**efk-1 (Eukaryotic elongation factor 2 kinase) in Caenorhabditis elegans [O01991]**

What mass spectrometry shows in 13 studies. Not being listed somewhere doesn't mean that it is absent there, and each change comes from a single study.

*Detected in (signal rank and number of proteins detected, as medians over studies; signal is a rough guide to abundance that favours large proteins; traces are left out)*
- gravid adult	no. 1700 of 3400 (1 study)
- whole organism	no. 2600 of 4800 (4 studies, 1900 to 3600)
- whole body	no. 2800 of 5700 (2 studies, 2800 to 2900)
- whole animal	no. 3100 of 5500 (2 studies, 2700 to 3500)
- young adult	no. 3800 of 5400 (1 study)

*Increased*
- young adult Caenorhabditis elegans worms; vhl-1(ok161) mutant vs wild type: 2.1× (n=3)
- 1-day-old adult Caenorhabditis elegans wild-type worms; cisplatin (300 ug/ml, 6 h) vs untreated: 1.8× (n=4)

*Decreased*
- insoluble protein aggregates from Caenorhabditis elegans; day 6 vs day 0, wild type: 1.5× (n=3)
- whole 4-day-old adult Caenorhabditis elegans EG1285 unc-47p::GFP GABAergic reporter worms; 200 µg/mL silica nanoparticles vs water mock control: 1.9× (n=6)

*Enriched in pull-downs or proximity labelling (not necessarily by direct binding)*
- streptavidin pull-downs from young adult Caenorhabditis elegans with transgenes expressed in body wall muscle; UNC-45-miniTurbo proximity labelling vs UNC-45-FLAG negative control: quantified only in UNC-45 miniTurbo (n=5)

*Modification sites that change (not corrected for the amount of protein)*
- S348 phosphorylation (O01991): L1 larvae of Caenorhabditis elegans; daf-15 knockdown vs control: 3.4× higher (n=10)
- S349 phosphorylation (O01991): L1 larvae of Caenorhabditis elegans; daf-15 knockdown vs control: 2× higher (n=10)